## PA14_48750 – Putative redox protein in Pseudomonas aeruginosa

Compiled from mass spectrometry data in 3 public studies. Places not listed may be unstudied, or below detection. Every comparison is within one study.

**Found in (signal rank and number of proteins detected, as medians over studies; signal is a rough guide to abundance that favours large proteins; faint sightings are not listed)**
• pellicle biofilm [#690 of 1800 (1 study)]
• cultured cells [#1500 of 2700 (3 studies, 720 to 1900)]

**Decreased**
• nutrient-replete growth vs 48 h nitrogen starvation — Pseudomonas aeruginosa UCBPP-PA14 cells in MOPS minimal medium — 2.1× (n=4)